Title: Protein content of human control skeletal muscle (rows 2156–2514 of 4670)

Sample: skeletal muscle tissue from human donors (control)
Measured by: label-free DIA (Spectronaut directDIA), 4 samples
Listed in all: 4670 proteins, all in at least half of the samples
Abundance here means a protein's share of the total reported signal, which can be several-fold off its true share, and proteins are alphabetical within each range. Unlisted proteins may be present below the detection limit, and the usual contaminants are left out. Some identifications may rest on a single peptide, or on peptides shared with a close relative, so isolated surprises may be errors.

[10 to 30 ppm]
Acetylcholinesterase (ACHE)
Acetyl-coenzyme A synthetase 2-like, mitochondrial (ACSS1)
Actin-related protein 10 (ACTR10)
Proteasomal ubiquitin receptor ADRM1 (ADRM1)
AP-1 complex subunit sigma-2 (AP1S2)
Apolipoprotein M (APOM)
Arf-GAP with Rho-GAP domain, ANK repeat and PH domain-containing protein 2 (ARAP2)
Rho GTPase-activating protein 25 (ARHGAP25)
Actin-related protein 2/3 complex subunit 3 (ARPC3)
Plasma membrane calcium-transporting ATPase 1 (ATP2B1)
Plasma membrane calcium-transporting ATPase 4 (ATP2B4)
ATP synthase peripheral stalk subunit F6, mitochondrial (ATP5PF)
V-type proton ATPase 116 kDa subunit a 1 (ATP6V0A1)
ATP synthase mitochondrial F1 complex assembly factor 2 (ATPAF2)
BAG family molecular chaperone regulator 2 (BAG2)
2-oxoisovalerate dehydrogenase subunit alpha, mitochondrial (BCKDHA)
Complement C1q subcomponent subunit A (C1QA)
Uncharacterized protein C6orf136 (C6orf136)
Macrophage-capping protein (CAPG)
Calpain-7 (CAPN7)
Calcium-regulated heat-stable protein 1 (CARHSP1)
Probable cysteine--tRNA ligase, mitochondrial (CARS2)
Core-binding factor subunit beta (CBFB)
Coiled-coil domain-containing protein 127 (CCDC127)
Coiled-coil domain-containing protein 43 (CCDC43)
Coiled-coil domain-containing protein 80 (CCDC80)
CD151 antigen (CD151)
Hematopoietic progenitor cell antigen CD34 (CD34)
CD44 antigen (CD44)
Cadherin-12 (CDH12)
Probable cytosolic iron-sulfur protein assembly protein CIAO1 (CIAO1)
Cartilage intermediate layer protein 1 (CILP)
Chloride intracellular channel protein 4 (CLIC4)
Chloride intracellular channel protein 6 (CLIC6)
Calponin-2 (CNN2)
Collagen alpha-1(V) chain (COL5A1)
Coatomer subunit beta' (COPB2)
Coatomer subunit gamma-1 (COPG1)
Coronin-1B (CORO1B)
Cytochrome c oxidase assembly protein COX11, mitochondrial (COX11)
Carboxypeptidase B2 (CPB2)
Cysteine-rich protein 1 (CRIP1)
Adapter molecule crk (CRK)
Cystatin-C (CST3)
CTP synthase 2 (CTPS2)
Cytohesin-2 (CYTH2)
DAZ-associated protein 1 (DAZAP1)
Dynactin subunit 5 (DCTN5)
Dynactin subunit 6 (DCTN6)
Disco-interacting protein 2 homolog C (DIP2C)
DIS3-like exonuclease 2 (DIS3L2)
DmX-like protein 1 (DMXL1)
Dipeptidyl peptidase 9 (DPP9)
Nondiscriminating glutamyl-tRNA synthetase EARS2, mitochondrial (EARS2)
Eukaryotic translation initiation factor 1 (EIF1)
Translation initiation factor eIF2B subunit delta (EIF2B4)
Elongin-C (ELOC)
ER membrane protein complex subunit 4 (EMC4)
Protocadherin Fat 1 (FAT1)
Fetuin-B (FETUB)
UAP56-interacting factor (FYTTD1)
Lysosomal alpha-glucosidase (GAA)
Galactosylceramide sulfotransferase (GAL3ST1)
Polypeptide N-acetylgalactosaminyltransferase 2 (GALNT2)
GTPase-activating protein and VPS9 domain-containing protein 1 (GAPVD1)
PDZ domain-containing protein GIPC1 (GIPC1)
Glutamine synthetase (GLUL)
Guanine nucleotide-binding protein G(q) subunit alpha (GNAQ)
Golgi reassembly-stacking protein 2 (GORASP2)
GPI-anchor transamidase component GPAA1 (GPAA1)
Gephyrin (GPHN)
Glutathione peroxidase 7 (GPX7)
Beta-adrenergic receptor kinase 1 (GRK2)
Glycogen synthase kinase-3 alpha (GSK3A)
General transcription factor II-I (GTF2I)
HBS1-like protein (HBS1L)
Vigilin (HDLBP)
Hexokinase-3 (HK3)
High mobility group protein B2 (HMGB2)
Heterogeneous nuclear ribonucleoprotein A/B (HNRNPAB)
Homer protein homolog 3 (HOMER3)
Peroxisomal multifunctional enzyme type 2 (HSD17B4)
Heat shock 70 kDa protein 12A (HSPA12A)
Isoamyl acetate-hydrolyzing esterase 1 homolog (IAH1)
Immediate early response 3-interacting protein 1 (IER3IP1)
Cation-independent mannose-6-phosphate receptor (IGF2R)
Immunoglobulin heavy variable 5-10-1 (IGHV5-10-1)
Interleukin enhancer-binding factor 3 (ILF3)
Protein IMPACT (IMPACT)
Integrin alpha-V (ITGAV)
Junction plakoglobin (JUP)
Kinesin light chain 1 (KLC1)
Protein lin-7 homolog A (LIN7A)
LIM domain only protein 7 (LMO7)
Lipoma-preferred partner (LPP)
Leucine-rich repeat-containing protein 57 (LRRC57)
U6 snRNA-associated Sm-like protein LSm2 (LSM2)
Putative RNA-binding protein Luc7-like 2 (LUC7L2)
Methylcrotonoyl-CoA carboxylase subunit alpha, mitochondrial (MCCC1)
Methylcrotonoyl-CoA carboxylase beta chain, mitochondrial (MCCC2)
Calcium uptake protein 1, mitochondrial (MICU1)
Malonyl-CoA decarboxylase, mitochondrial (MLYCD)
Corrinoid adenosyltransferase MMAB (MMAB)
Mitochondrial pyruvate carrier 1 (MPC1)
Large ribosomal subunit protein uL15m (MRPL15)
Large ribosomal subunit protein bL17m (MRPL17)
Large ribosomal subunit protein uL22m (MRPL22)
Large ribosomal subunit protein mL37 (MRPL37)
Large ribosomal subunit protein mL44 (MRPL44)
Large ribosomal subunit protein mL46 (MRPL46)
Large ribosomal subunit protein mL54 (MRPL54)
Large ribosomal subunit protein mL66 (MRPS18A)
Small ribosomal subunit protein mS23 (MRPS23)
Small ribosomal subunit protein mS33 (MRPS33)
Small ribosomal subunit protein uS5m (MRPS5)
Mitochondrial carrier homolog 1 (MTCH1)
Major vault protein (MVP)
N-alpha-acetyltransferase 10 (NAA10)
N-alpha-acetyltransferase 25, NatB auxiliary subunit (NAA25)
Nuclear factor 1 C-type (NFIC)
Peptide-N(4)-(N-acetyl-beta-glucosaminyl)asparagine amidase (NGLY1)
Nucleolar protein 58 (NOP58)
NudC domain-containing protein 3 (NUDCD3)
ADP-ribose pyrophosphatase, mitochondrial (NUDT9)
Prolyl 4-hydroxylase subunit alpha-1 (P4HA1)
Alpha-parvin (PARVA)
Protein-L-isoaspartate O-methyltransferase domain-containing protein 1 (PCMTD1)
2',5'-phosphodiesterase 12 (PDE12)
3',5'-cyclic-AMP phosphodiesterase 4D (PDE4D)
Phosphoribosylformylglycinamidine synthase (PFAS)
Pyroglutamyl-peptidase 1 (PGPEP1)
Phytanoyl-CoA dioxygenase, peroxisomal (PHYH)
5-phosphohydroxy-L-lysine phospho-lyase (PHYKPL)
Phosphatidylinositol-binding clathrin assembly protein (PICALM)
GPI-anchor transamidase component PIGU (PIGU)
Proteolipid protein 2 (PLP2)
Podocan (PODN)
Polymerase delta-interacting protein 2 (POLDIP2)
Peptidyl-prolyl cis-trans isomerase C (PPIC)
Protein phosphatase 1E (PPM1E)
Serine/threonine-protein phosphatase PP1-gamma catalytic subunit (PPP1CC)
Protein phosphatase 1 regulatory subunit 14C (PPP1R14C)
Serine/threonine-protein phosphatase 2A 56 kDa regulatory subunit epsilon isoform (PPP2R5E)
DNA-dependent protein kinase catalytic subunit (PRKDC)
26S proteasome non-ATPase regulatory subunit 10 (PSMD10)
Polypyrimidine tract-binding protein 1 (PTBP1)
Small ribosomal subunit protein mS39 (PTCD3)
N-acetyltaurine hydrolase (PTER)
Tyrosine-protein phosphatase non-receptor type 14 (PTPN14)
Pregnancy zone protein (PZP)
KH domain-containing RNA-binding protein QKI (QKI)
Rab3 GTPase-activating protein non-catalytic subunit (RAB3GAP2)
Histone-binding protein RBBP4 (RBBP4)
Rho-related GTP-binding protein RhoF (RHOF)
Large ribosomal subunit protein uL3 (RPL3)
Protein S100-A9 (S100A9)
Scaffold attachment factor B1 (SAFB)
Lysosome membrane protein 2 (SCARB2)
Syntenin-1 (SDCBP)
Thyroxine-binding globulin (SERPINA7)
Serpin B9 (SERPINB9)
Splicing factor 3B subunit 3 (SF3B3)
Sideroflexin-4 (SFXN4)
SH3 domain-binding glutamic acid-rich-like protein 3 (SH3BGRL3)
Leucine-rich repeat protein SHOC-2 (SHOC2)
Long-chain fatty acid transport protein 1 (SLC27A1)
Antileukoproteinase (SLPI)
Mothers against decapentaplegic homolog 1 (SMAD1)
Mothers against decapentaplegic homolog 4 (SMAD4)
Small integral membrane protein 20 (SMIM20)
Small nuclear ribonucleoprotein Sm D1 (SNRPD1)
Signal peptidase complex subunit 3 (SPCS3)
Succinyl-CoA:glutarate CoA-transferase (SUGCT)
Protein SGT1 homolog (SUGT1)
Nesprin-2 (SYNE2)
Transport and Golgi organization protein 2 homolog (TANGO2)
TBC1 domain family member 4 (TBC1D4)
Tubulin-specific chaperone C (TBCC)
Thyroid hormone receptor-associated protein 3 (THRAP3)
Cytotoxic granule associated RNA binding protein TIA1 (TIA1)
Nucleolysin TIAR (TIAL1)
Transmembrane 6 superfamily member 1 (TM6SF1)
Delta(14)-sterol reductase TM7SF2 (TM7SF2)
Transmembrane emp24 domain-containing protein 2 (TMED2)
Trafficking protein particle complex subunit 3 (TRAPPC3)
Triple functional domain protein (TRIO)
TRIO and F-actin-binding protein (TRIOBP)
Tubulin beta-1 chain (TUBB1)
Thioredoxin domain-containing protein 12 (TXNDC12)
Thioredoxin domain-containing protein 5 (TXNDC5)
Ubiquitin-conjugating enzyme E2 H (UBE2H)
Ubiquitin-conjugating enzyme E2 R2 (UBE2R2)
Ubiquitin conjugation factor E4 A (UBE4A)
Ubiquitin-like protein 5 (UBL5)
E3 ubiquitin-protein ligase UBR3 (UBR3)
Ubiquitin carboxyl-terminal hydrolase isozyme L5 (UCHL5)
E3 UFM1-protein ligase 1 (UFL1)
Ubiquinol-cytochrome c reductase complex assembly factor 1 (UQCC1)
Vacuolar protein sorting-associated protein 29 (VPS29)
Pre-mRNA-splicing factor SYF1 (XAB2)
Tyrosine-protein kinase Yes (YES1)
Centromere/kinetochore protein zw10 homolog (ZW10)

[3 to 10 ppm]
ATP-binding cassette sub-family F member 3 (ABCF3)
Actin, cytoplasmic 2 (ACTG1)
Agrin (AGRN)
S-adenosylhomocysteine hydrolase-like protein 1 (AHCYL1)
Axin interactor, dorsalization-associated protein (AIDA)
A-kinase anchor protein 1, mitochondrial (AKAP1)
Retinaldehyde dehydrogenase 3 (ALDH1A3)
Dolichyl-phosphate beta-glucosyltransferase (ALG5)
Archaemetzincin-2 (AMZ2)
Argininosuccinate lyase (ASL)
Ubiquitin-like-conjugating enzyme ATG3 (ATG3)
Atlastin-3 (ATL3)
V-type proton ATPase subunit d 1 (ATP6V0D1)
Phospholipid-transporting ATPase IA (ATP8A1)
Tyrosine-protein kinase receptor UFO (AXL)
2-oxoisovalerate dehydrogenase subunit beta, mitochondrial (BCKDHB)
Biotinidase (BTD)
Complement component C7 (C7)
Cell cycle and apoptosis regulator protein 2 (CCAR2)
Calcineurin B homologous protein 1 (CHP1)
Chloride intracellular channel protein 2 (CLIC2)
Mitochondrial disaggregase (CLPB)
Putative lipid scramblase CLPTM1 (CLPTM1)
Calponin-3 (CNN3)
Collagen alpha-1(XII) chain (COL12A1)
Coatomer subunit gamma-2 (COPG2)
Catenin delta-1 (CTNND1)
CTP synthase 1 (CTPS1)
CYFIP-related Rac1 interactor A (CYRIA)
2-oxoadipate dehydrogenase complex component E1 (DHTKD1)
Distal membrane-arm assembly complex protein 1 (DMAC1)
Desmoplakin (DSP)
Dual specificity tyrosine-phosphorylation-regulated kinase 1A (DYRK1A)
Enoyl-CoA hydratase domain-containing protein 3, mitochondrial (ECHDC3)
Eukaryotic elongation factor 2 kinase (EEF2K)
Pikachurin (EGFLAM)
Eukaryotic initiation factor 4A-III (EIF4A3)
Eukaryotic translation initiation factor 4E type 3 (EIF4E3)
EMILIN-1 (EMILIN1)
Echinoderm microtubule-associated protein-like 2 (EML2)
FAS-associated factor 2 (FAF2)
Constitutive coactivator of PPAR-gamma-like protein 1 (FAM120A)
Fatty acid synthase (FASN)
Bis(5'-adenosyl)-triphosphatase (FHIT)
Peptidyl-prolyl cis-trans isomerase FKBP8 (FKBP8)
Gamma-aminobutyric acid receptor-associated protein-like 2 (GABARAPL2)
Glutathione hydrolase 1 proenzyme (GGT1)
Mannose-1-phosphate guanylyltransferase regulatory subunit alpha (GMPPA)
GMP reductase 2 (GMPR2)
Guanine nucleotide-binding protein G(I)/G(S)/G(O) subunit gamma-12 (GNG12)
Protein deacetylase HDAC6 (HDAC6)
E3 ubiquitin-protein ligase HECW2 (HECW2)
Probable E3 ubiquitin-protein ligase HERC4 (HERC4)
HLA class II histocompatibility antigen, DR alpha chain (HLA-DRA)
Biotin--protein ligase (HLCS)
Heterogeneous nuclear ribonucleoprotein U-like protein 1 (HNRNPUL1)
Protein Hook homolog 3 (HOOK3)
Insulin-like growth factor-binding protein 3 (IGFBP3)
IST1 homolog (IST1)
Inter-alpha-trypsin inhibitor heavy chain H3 (ITIH3)
Inositol 1,4,5-trisphosphate-gated calcium channel ITPR2 (ITPR2)
Galectin-related protein (LGALSL)
LIM and senescent cell antigen-like-containing domain protein 3 (LIMS3/LIMS4)
Lamin-B1 (LMNB1)
Protein LSM14 homolog A (LSM14A)
U6 snRNA-associated Sm-like protein LSm6 (LSM6)
Alpha-mannosidase 2x (MAN2A2)
Mitogen-activated protein kinase 10 (MAPK10)
Mitochondrial antiviral-signaling protein (MAVS)
Methyltransferase-like 26 (METTL26)
Major facilitator superfamily domain-containing protein 10 (MFSD10)
Mannose-P-dolichol utilization defect 1 protein (MPDU1)
Large ribosomal subunit protein uL11m (MRPL11)
Large ribosomal subunit protein uL13m (MRPL13)
Large ribosomal subunit protein bL28m (MRPL28)
Large ribosomal subunit protein mL41 (MRPL41)
Large ribosomal subunit protein uL29m (MRPL47)
Large ribosomal subunit protein bL9m (MRPL9)
Small ribosomal subunit protein mS22 (MRPS22)
Small ribosomal subunit protein uS3m (MRPS24)
Myeloid-derived growth factor (MYDGF)
NAD kinase 2, mitochondrial (NADK2)
N-acetylneuraminate-9-phosphate synthase (NANS)
Neural cell adhesion molecule 2 (NCAM2)
Cytoplasmic protein NCK2 (NCK2)
E3 ubiquitin-protein ligase NEDD4-like (NEDD4L)
Nuclear factor of activated T-cells, cytoplasmic 1 (NFATC1)
Cysteine desulfurase (NFS1)
NK-tumor recognition protein (NKTR)
Nurim (NRM)
Cytosolic Fe-S cluster assembly factor NUBP1 (NUBP1)
Nuclear mitotic apparatus protein 1 (NUMA1)
Optic atrophy 3 protein (OPA3)
Oxysterol-binding protein-related protein 11 (OSBPL11)
[Pyruvate dehydrogenase (acetyl-transferring)] kinase isozyme 1, mitochondrial (PDK1)
Phosphatidylethanolamine-binding protein 4 (PEBP4)
Prefoldin subunit 6 (PFDN6)
ATP-dependent 6-phosphofructokinase, platelet type (PFKP)
Phosphopentomutase (PGM2)
Phosphatidylinositol 5-phosphate 4-kinase type-2 alpha (PIP4K2A)
Phosphomannomutase 2 (PMM2)
Inorganic pyrophosphatase 2, mitochondrial (PPA2)
Phosphopantothenate--cysteine ligase (PPCS)
Protein phosphatase 1B (PPM1B)
Protein phosphatase 1 regulatory subunit 12A (PPP1R12A)
Serine/threonine-protein phosphatase 6 regulatory subunit 1 (PPP6R1)
Guanine nucleotide-exchange factor SEC12 (PREB)
U4/U6 small nuclear ribonucleoprotein Prp31 (PRPF31)
Serine protease 23 (PRSS23)
Myeloblastin (PRTN3)
Proteasome activator complex subunit 2 (PSME2)
RNA-binding protein 14 (RBM14)
ATP-dependent DNA helicase Q1 (RECQL)
Receptor expression-enhancing protein 3 (REEP3)
Eosinophil cationic protein (RNASE3)
E3 ubiquitin-protein ligase RNF14 (RNF14)
RNA-binding protein RO60 (RO60)
Replication protein A 70 kDa DNA-binding subunit (RPA1)
Large ribosomal subunit protein eL43 (RPL37A)
Ribosomal protein S6 kinase alpha-1 (RPS6KA1)
Deoxynucleoside triphosphate triphosphohydrolase SAMHD1 (SAMHD1)
Serine--tRNA ligase, mitochondrial (SARS2)
Secretory carrier-associated membrane protein 3 (SCAMP3)
Protein SCO1 homolog, mitochondrial (SCO1)
Protein transport protein Sec61 subunit alpha isoform 2 (SEC61A2)
Semaphorin-4D (SEMA4D)
Splicing factor 3B subunit 6 (SF3B6)
Small glutamine-rich tetratricopeptide repeat-containing protein alpha (SGTA)
Sialate O-acetylesterase (SIAE)
NAD-dependent protein deacetylase sirtuin-3, mitochondrial (SIRT3)
Neutral amino acid transporter A (SLC1A4)
Zinc transporter ZIP12 (SLC39A12)
SWI/SNF-related matrix-associated actin-dependent regulator of chromatin subfamily A member 4 (SMARCA4)
SWI/SNF complex subunit SMARCC1 (SMARCC1)
C-Jun-amino-terminal kinase-interacting protein 4 (SPAG9)
Spartin (SPART)
Translocon-associated protein subunit delta (SSR4)
Syntaxin-4 (STX4)
Sulfotransferase 1A3 (SULT1A3/SULT1A4)
Syncoilin (SYNC)
Transforming acidic coiled-coil-containing protein 2 (TACC2)
Threonine--tRNA ligase 2, cytoplasmic (TARS3)
Testis-expressed protein 264 (TEX264)
Protein TFG (TFG)
Mitochondrial import inner membrane translocase subunit Tim23 (TIMM23)
Complex I assembly factor TIMMDC1, mitochondrial (TIMMDC1)
Cell cycle control protein 50A (TMEM30A)
Thioredoxin-related transmembrane protein 1 (TMX1)
TOM1-like protein 2 (TOM1L2)
(E3-independent) E2 ubiquitin-conjugating enzyme (UBE2O)
Ubiquitin carboxyl-terminal hydrolase 4 (USP4)
Vacuolar protein sorting-associated protein 26B (VPS26B)
von Willebrand factor A domain-containing protein 1 (VWA1)
WD repeat-containing protein 37 (WDR37)
WD repeat domain phosphoinositide-interacting protein 1 (WIPI1)
Tyrosine--tRNA ligase, mitochondrial (YARS2)
Protein YIF1A (YIF1A)